Title: SWEET11 (Bidirectional sugar transporter SWEET11), Arabidopsis thaliana [Q9SMM5]

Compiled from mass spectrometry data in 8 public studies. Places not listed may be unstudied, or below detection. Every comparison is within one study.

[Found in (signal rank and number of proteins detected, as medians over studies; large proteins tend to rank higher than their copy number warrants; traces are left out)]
shoot: #2600 of 5200 (2 studies)
seedling: #3000 of 5400 (3 studies, 2900 to 4600)

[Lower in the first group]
12-day-old Arabidopsis thaliana seedlings | snap33-1 mutant vs wild type | 1.6-fold (n=3)
15-day-old Arabidopsis thaliana Col-0 seedlings grown on MS agar with 1% sucrose | cycloheximide (24 h) vs no cycloheximide (24 h), wild type | 4.2-fold (n=5)
Arabidopsis thaliana Col-0 plants | carbon starvation vs control with carbon | 2.9-fold (n=4)
Arabidopsis thaliana plants | carbon starvation vs control with carbon, in atg5 knockout | quantified only in atg5 control (n=4)
Arabidopsis thaliana plants | carbon starvation vs control with carbon, in atg7 knockout | quantified only in atg7 control (n=4)
Arabidopsis thaliana plants | carbon starvation vs control with carbon, in atg8 nine-gene mutant | quantified only in atg8 control (n=4)

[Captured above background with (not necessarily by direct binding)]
streptavidin pull-downs from biotin-treated rhm1-1 mutant seedlings expressing TurboID-YFP-LTI6b vs streptavidin pull-downs from biotin-treated rhm1-1 mutant seedlings without TurboID construct | TurboID-YFP-LTI6b pull-down vs untagged rhm1-1 background | quantified only in LTI6b in rhm1-1 (n=3)